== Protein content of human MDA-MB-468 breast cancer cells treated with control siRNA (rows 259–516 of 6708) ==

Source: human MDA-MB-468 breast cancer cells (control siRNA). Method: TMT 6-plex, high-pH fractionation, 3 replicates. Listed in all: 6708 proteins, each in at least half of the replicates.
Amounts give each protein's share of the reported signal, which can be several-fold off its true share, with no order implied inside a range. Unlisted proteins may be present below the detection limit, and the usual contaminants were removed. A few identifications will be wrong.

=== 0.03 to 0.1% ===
• ABCE1 – ATP-binding cassette sub-family E member 1 [P61221]
• ABCF1 – ATP-binding cassette sub-family F member 1 [Q8NE71]
• ACO2 – Aconitate hydratase, mitochondrial [A2A274]
• ACSL1 – Long-chain-fatty-acid--CoA ligase 1 [P33121]
• ACSL3 – Fatty acid CoA ligase Acsl3 [O95573]
• ACTR3 – Actin-related protein 3 [P61158]
• ADAR – Double-stranded RNA-specific adenosine deaminase [P55265]
• ADSS2 – Adenylosuccinate synthetase isozyme 2 [P30520]
• AFDN – Afadin [P55196]
• AFG3L2 – Mitochondrial inner membrane m-AAA protease component AFG3L2 [Q9Y4W6]
• AHCY – Adenosylhomocysteinase [P23526]
• AIFM1 – Apoptosis-inducing factor 1, mitochondrial [O95831]
• AIMP1 – Aminoacyl tRNA synthase complex-interacting multifunctional protein 1 [Q12904]
• AK2 – Adenylate kinase 2, mitochondrial [P54819]
• ALDH2 – Aldehyde dehydrogenase, mitochondrial [P05091]
• ALDH7A1 – Alpha-aminoadipic semialdehyde dehydrogenase [P49419]
• ANP32B – Acidic leucine-rich nuclear phosphoprotein 32 family member B [Q92688]
• ANXA3 – Annexin A3 [P12429]
• ANXA4 – Annexin A4 [P09525]
• AP2A1 – AP-2 complex subunit alpha-1 [O95782]
• AP2B1 – AP-2 complex subunit beta [P63010]
• API5 – Apoptosis inhibitor 5 [Q9BZZ5]
• ARCN1 – Archain 1, isoform CRA_a [B0YIW6]
• ARF5 – ADP-ribosylation factor 5 [P84085]
• ARPC2 – Actin-related protein 2/3 complex subunit 2 [O15144]
• ASNS – Asparagine synthetase [glutamine-hydrolyzing] [P08243]
• ATIC – Bifunctional purine biosynthesis protein ATIC [P31939]
• ATP6V1A – V-type proton ATPase catalytic subunit A [P38606]
• ATP6V1C1 – V-type proton ATPase subunit C 1 [P21283]
• BZW1 – eIF5-mimic protein 2 [Q7L1Q6]
• BZW2 – eIF5-mimic protein 1 [Q9Y6E2]
• C1QBP – Complement component 1 Q subcomponent-binding protein, mitochondrial [Q07021]
• CACYBP – Calcyclin-binding protein [Q9HB71]
• CALD1 – Caldesmon [Q05682]
• CAPRIN1 – Caprin-1 [Q14444]
• CAPZA1 – F-actin-capping protein subunit alpha-1 [P52907]
• CAPZB – Capping protein (Actin filament) muscle Z-line, beta, isoform CRA_d [B1AK88]
• CARS1 – Cysteine--tRNA ligase, cytoplasmic [P49589]
• CAT – Catalase [P04040]
• CBR1 – Carbonyl reductase [NADPH] 1 [P16152]
• CBS – Cystathionine beta-synthase [P35520]
• CBX3 – Chromobox protein homolog 3 [Q13185]
• CD44 – CD44 antigen [P16070]
• CES1 – Liver carboxylesterase 1 [P23141]
• CHD4 – Chromodomain-helicase-DNA-binding protein 4 [Q14839]
• CKAP4 – Cytoskeleton-associated protein 4 [Q07065]
• CLIC4 – Chloride intracellular channel protein 4 [Q9Y696]
• CNOT1 – CCR4-NOT transcription complex subunit 1 [A5YKK6]
• COPB1 – Coatomer subunit beta [P53618]
• COPB2 – Coatomer subunit beta' [P35606]
• COPG1 – Coatomer subunit gamma-1 [Q9Y678]
• CRABP2 – Cellular retinoic acid-binding protein 2 [P29373]
• CSDE1 – Cold shock domain-containing protein E1 [O75534]
• CTPS1 – CTP synthase 1 [P17812]
• CTSD – Cathepsin D [P07339]
• CTTN – Src substrate cortactin [Q14247]
• DCTN1 – Uncharacterized protein [E7EX90]
• DDX1 – ATP-dependent RNA helicase DDX1 [Q92499]
• DDX17 – Probable ATP-dependent RNA helicase DDX17 [Q92841]
• DDX46 – Probable ATP-dependent RNA helicase DDX46 [Q7L014]
• DEK – Protein DEK [P35659]
• DHX15 – ATP-dependent RNA helicase DHX15 [O43143]
• DNAJA2 – DnaJ homolog subfamily A member 2 [O60884]
• DNAJB1 – DnaJ homolog subfamily B member 1 [P25685]
• DNM2 – Dynamin-2 [P50570]
• DPP3 – Dipeptidyl peptidase 3 [G3V180]
• DPYSL2 – Dihydropyrimidinase-related protein 2 [Q16555]
• ECH1 – Delta(3,5)-Delta(2,4)-dienoyl-CoA isomerase, mitochondrial [Q13011]
• ECHS1 – Enoyl-CoA hydratase, mitochondrial [P30084]
• EEF1B2 – Elongation factor 1-beta [P24534]
• EFTUD2 – 116 kDa U5 small nuclear ribonucleoprotein component [Q15029]
• EHD1 – EH domain-containing protein 1 [A0A024R571]
• EIF2S1 – Eukaryotic translation initiation factor 2 subunit 1 [P05198]
• EIF2S2 – Eukaryotic translation initiation factor 2 subunit 2 [P20042]
• EIF2S3 – Eukaryotic translation initiation factor 2 subunit 3 [P41091]
• EIF3C – Eukaryotic translation initiation factor 3 subunit C [Q99613]
• EIF3G – Eukaryotic translation initiation factor 3 subunit G [O75821]
• EIF3I – Eukaryotic translation initiation factor 3 subunit I [Q13347]
• EIF4A3 – Eukaryotic initiation factor 4A-III [P38919]
• EIF4G2 – Eukaryotic translation initiation factor 4 gamma 2 [D3DQV9]
• EIF5 – Eukaryotic translation initiation factor 5 [P55010]
• EPB41L2 – Band 4.1-like protein 2 [E9PHY5]
• FUS – RNA-binding protein FUS [P35637]
• G6PD – Glucose-6-phosphate 1-dehydrogenase [P11413]
• GFPT1 – Glutamine--fructose-6-phosphate aminotransferase [isomerizing] 1 [Q06210]
• GLUD1 – Glutamate dehydrogenase 1, mitochondrial [P00367]
• GMPS – GMP synthase [glutamine-hydrolyzing] [P49915]
• GOT2 – Aspartate aminotransferase, mitochondrial [P00505]
• GPD2 – Glycerol-3-phosphate dehydrogenase, mitochondrial [P43304]
• GSPT1 – Eukaryotic peptide chain release factor GTP-binding subunit ERF3A [P15170]
• GSTM3 – Glutathione S-transferase Mu 3 [P21266]
• GTF2I – General transcription factor II-I [P78347]
• HADHB – Trifunctional enzyme subunit beta, mitochondrial [P55084]
• HCFC1 – HCF N-terminal chain 5 [A6NEM2]
• HDGF – Hepatoma-derived growth factor [P51858]
• HK1 – Hexokinase-1 [P19367]
• HMGN2 – Non-histone chromosomal protein HMG-17 [P05204]
• HNRNPA3 – Heterogeneous nuclear ribonucleoprotein A3 [P51991]
• HNRNPAB – Heterogeneous nuclear ribonucleoprotein A/B [Q99729]
• HNRNPD – Heterogeneous nuclear ribonucleoprotein D0 [Q14103]
• HNRNPDL – Heterogeneous nuclear ribonucleoprotein D-like [O14979]
• HNRNPF – Heterogeneous nuclear ribonucleoprotein F [P52597]
• HNRNPH1 – Heterogeneous nuclear ribonucleoprotein H [G8JLB6]
• HNRNPR – Heterogeneous nuclear ribonucleoprotein R [O43390]
• HNRNPUL1 – Heterogeneous nuclear ribonucleoprotein U-like protein 1 [Q9BUJ2]
• HNRNPUL2 – Heterogeneous nuclear ribonucleoprotein U-like protein 2 [Q1KMD3]
• HSD17B4 – Peroxisomal multifunctional enzyme type 2 [P51659]
• HUWE1 – E3 ubiquitin-protein ligase HUWE1 [Q7Z6Z7]
• IDH2 – Isocitrate dehydrogenase [NADP], mitochondrial [P48735]
• IMPDH2 – Inosine-5'-monophosphate dehydrogenase 2 [P12268]
• JUP – Junction plakoglobin [P14923]
• KHDRBS1 – KH domain-containing, RNA-binding, signal transduction-associated protein 1 [Q07666]
• KHSRP – Far upstream element-binding protein 2 [Q92945]
• KIAA0368 – Proteasome-associated protein ECM29 homolog [J3KN16]
• KYNU – Kynureninase [Q16719]
• LANCL2 – LanC-like protein 2 [Q9NS86]
• LAP3 – Cytosol aminopeptidase [P28838]
• LARP1 – La-related protein 1 [Q6PKG0]
• LGALS1 – Galectin-1 [P09382]
• LMNB2 – Lamin B2, isoform CRA_a [J9JID7]
• LONP1 – Lon protease homolog, mitochondrial [P36776]
• MACF1 – Microtubule-actin cross-linking factor 1, isoforms 1/2/3/4/5 [Q9UPN3]
• MACROH2A1 – Core histone macro-H2A.1 [O75367]
• MCM2 – DNA replication licensing factor MCM2 [P49736]
• MCM3 – DNA replication licensing factor MCM3 [P25205]
• MCM4 – DNA replication licensing factor MCM4 [P33991]
• MCM5 – DNA replication licensing factor MCM5 [P33992]
• MCM6 – DNA replication licensing factor MCM6 [Q14566]
• MCM7 – DNA replication licensing factor MCM7 [P33993]
• MSH2 – DNA mismatch repair protein Msh2 [P43246]
• MSH6 – DNA mismatch repair protein Msh6 [P52701]
• MVP – Major vault protein [Q14764]
• MYBBP1A – Myb-binding protein 1A [Q9BQG0]
• MYH10 – Myosin-10 [P35580]
• MYL12A – Myosin regulatory light chain 12A [J3QRS3]
• MYL6 – Myosin light polypeptide 6 [G3V1V0]
• MYO18A – Unconventional myosin-XVIIIa [Q92614]
• MYO1B – Unconventional myosin-Ib [O43795]
• NARS1 – Asparagine--tRNA ligase, cytoplasmic [O43776]
• NAT10 – RNA cytidine acetyltransferase [Q9H0A0]
• NHERF1 – Na(+)/H(+) exchange regulatory cofactor NHE-RF1 [O14745]
• NOP56 – Nucleolar protein 56 [O00567]
• NPEPPS – Puromycin-sensitive aminopeptidase [P55786]
• NSF – Vesicle-fusing ATPase [P46459]
• NSUN2 – RNA cytosine C(5)-methyltransferase NSUN2 [Q08J23]
• NUDC – Nuclear migration protein nudC [Q9Y266]
• NUP93 – Nuclear pore complex protein Nup93 [Q8N1F7]
• OLA1 – Obg-like ATPase 1 [J3KQ32]
• PABPC1 – Polyadenylate-binding protein 1 [P11940]
• PARK7 – Parkinson disease protein 7 [Q99497]
• PC – Pyruvate carboxylase, mitochondrial [P11498]
• PDCD6IP – Programmed cell death 6-interacting protein [Q8WUM4]
• PEBP1 – Phosphatidylethanolamine-binding protein 1 [P30086]
• PFKP – ATP-dependent 6-phosphofructokinase, platelet type [Q01813]
• PGM1 – Phosphoglucomutase-1 [P36871]
• PGM2 – Phosphopentomutase [Q96G03]
• PHB2 – Prohibitin-2 [Q99623]
• PLIN3 – Perilipin-3 [O60664]
• PNP – Purine nucleoside phosphorylase [P00491]
• PPP1CA – Serine/threonine-protein phosphatase PP1-alpha catalytic subunit [P62136]
• PPP2R1A – Serine/threonine-protein phosphatase 2A 65 kDa regulatory subunit A alpha isoform [P30153]
• PRDX5 – Peroxiredoxin-5, mitochondrial [P30044]
• PREP – Prolyl endopeptidase [P48147]
• PRMT1 – Protein arginine N-methyltransferase 1 [Q99873]
• PRRC2C – Protein PRRC2C [Q9Y520]
• PSMA1 – Proteasome subunit alpha type-1 [P25786]
• PSMA4 – Proteasome subunit alpha type-4 [P25789]
• PSMA5 – Proteasome subunit alpha type-5 [P28066]
• PSMA7 – Proteasome subunit alpha type-7 [O14818]
• PSMC1 – 26S proteasome regulatory subunit 4 [P62191]
• PSMC2 – 26S proteasome regulatory subunit 7 [P35998]
• PSMC3 – 26S proteasome regulatory subunit 6A [P17980]
• PSMC4 – 26S proteasome regulatory subunit 6B [P43686]
• PSMC5 – 26S proteasome regulatory subunit 8 [P62195]
• PSMD1 – 26S proteasome non-ATPase regulatory subunit 1 [Q99460]
• PSMD11 – 26S proteasome non-ATPase regulatory subunit 11 [O00231]
• PSMD2 – 26S proteasome non-ATPase regulatory subunit 2 [Q13200]
• PSMD3 – 26S proteasome non-ATPase regulatory subunit 3 [O43242]
• PUF60 – Poly(U)-binding-splicing factor PUF60 [Q9UHX1]
• QARS1 – Glutamine--tRNA ligase [P47897]
• RAB11B – Ras-related protein Rab-11B [Q15907]
• RAB7A – Ras-related protein Rab-7a [P51149]
• RAN – GTP-binding nuclear protein Ran [J3KQE5]
• RANBP1 – Ran-specific GTPase-activating protein [P43487]
• RBM14 – RNA-binding protein 14 [Q96PK6]
• RCC2 – Protein RCC2 [Q9P258]
• RCN1 – Reticulocalbin-1 [Q15293]
• RPA1 – Replication protein A 70 kDa DNA-binding subunit [P27694]
• RPL10 – Large ribosomal subunit protein uL16 [P27635]
• RPL10A – Large ribosomal subunit protein uL1 [P62906]
• RPL13 – Large ribosomal subunit protein eL13 [P26373]
• RPL13A – 60S ribosomal protein L13a [M0QYS1]
• RPL18A – Large ribosomal subunit protein eL20 [Q02543]
• RPL19 – Large ribosomal subunit protein eL19 [P84098]
• RPL23 – Large ribosomal subunit protein uL14 [P62829]
• RPL24 – Large ribosomal subunit protein eL24 [P83731]
• RPL7A – Large ribosomal subunit protein eL8 [P62424]
• RPL8 – Large ribosomal subunit protein uL2 [P62917]
• RPL9 – Large ribosomal subunit protein uL6 [P32969]
• RPLP2 – Large ribosomal subunit protein P2 [P05387]
• RPN2 – Dolichyl-diphosphooligosaccharide--protein glycosyltransferase subunit 2 [P04844]
• RPS10 – Small ribosomal subunit protein eS10 [P46783]
• RPS11 – Small ribosomal subunit protein uS17 [P62280]
• RPS13 – Small ribosomal subunit protein uS15 [P62277]
• RPS15 – 40S ribosomal protein S15 [K7ELC2]
• RPS16 – Small ribosomal subunit protein uS9 [P62249]
• RPS17 – Small ribosomal subunit protein eS17 [P08708]
• RPS18 – Small ribosomal subunit protein uS13 [P62269]
• RPS5 – Small ribosomal subunit protein uS7 [P46782]
• RPS6 – Small ribosomal subunit protein eS6 [P62753]
• RPS6KA1 – Ribosomal protein S6 kinase alpha-1 [Q15418]
• RPS7 – Small ribosomal subunit protein eS7 [P62081]
• RPS9 – Small ribosomal subunit protein uS4 [P46781]
• RPSA – Small ribosomal subunit protein uS2 [P08865]
• RUVBL1 – RuvB-like 1 [Q9Y265]
• RUVBL2 – RuvB-like 2 [Q9Y230]
• S100A11 – Protein S100-A11 [P31949]
• SAE1 – SUMO-activating enzyme subunit 1 [Q9UBE0]
• SAFB – Scaffold attachment factor B1 [Q15424]
• SCP2 – Sterol carrier protein 2 [P22307]
• SEPTIN2 – Septin-2 [Q15019]
• SEPTIN7 – Septin-7 [Q16181]
• SEPTIN9 – Septin-9 [Q9UHD8]
• SF3A1 – Splicing factor 3A subunit 1 [Q15459]
• SFN – 14-3-3 protein sigma [P31947]
• SLC3A2 – Amino acid transporter heavy chain SLC3A2 [P08195]
• SMC3 – Structural maintenance of chromosomes protein 3 [Q9UQE7]
• SMC4 – Structural maintenance of chromosomes protein 4 [Q9NTJ3]
• SOD1 – Superoxide dismutase [Cu-Zn] [P00441]
• SQOR – Sulfide:quinone oxidoreductase, mitochondrial [Q9Y6N5]
• SRRT – Serrate RNA effector molecule homolog [Q9BXP5]
• SRSF1 – Serine/arginine-rich-splicing factor 1 [J3KTL2]
• ST13 – Hsc70-interacting protein [P50502]
• STOML2 – Stomatin-like protein 2, mitochondrial [Q9UJZ1]
• STRAP – Serine-threonine kinase receptor-associated protein [Q9Y3F4]
• SUB1 – Activated RNA polymerase II transcriptional coactivator p15 [P53999]
• SUPT16H – FACT complex subunit SPT16 [Q9Y5B9]
• SYNE2 – Nesprin-2 [Q8WXH0]
• TFRC – Transferrin receptor protein 1 [P02786]
• TNKS1BP1 – 182 kDa tankyrase-1-binding protein [Q9C0C2]
• TOMM70 – Mitochondrial import receptor subunit TOM70 [O94826]
• TOP1 – DNA topoisomerase 1 [P11387]
• TPI1 – Triosephosphate isomerase [P60174]
• TPM1 – Tropomyosin 1 (Alpha), isoform CRA_f [Q6ZN40]
• TPM3 – Tropomyosin alpha-3 chain [J3KN67]
• TPP2 – Tripeptidyl-peptidase 2 [Q5VZU9]
• TRAP1 – Heat shock protein 75 kDa, mitochondrial [Q12931]
• TUBA1A – Tubulin alpha-1A chain [Q71U36]
• UBA2 – SUMO-activating enzyme subunit 2 [Q9UBT2]
• UBR4 – E3 ubiquitin-protein ligase UBR4 [Q5T4S7]
• UGP2 – UTP--glucose-1-phosphate uridylyltransferase [Q16851]
• UPF1 – Regulator of nonsense transcripts 1 [Q92900]
• VAPA – Vesicle-associated membrane protein-associated protein A [Q9P0L0]
• VPS35 – Vacuolar protein sorting-associated protein 35 [Q96QK1]
• XPO1 – Exportin-1 [O14980]
• YWHAB – 14-3-3 protein beta/alpha [P31946]
• YWHAH – 14-3-3 protein eta [Q04917]
• YWHAQ – 14-3-3 protein theta [P27348]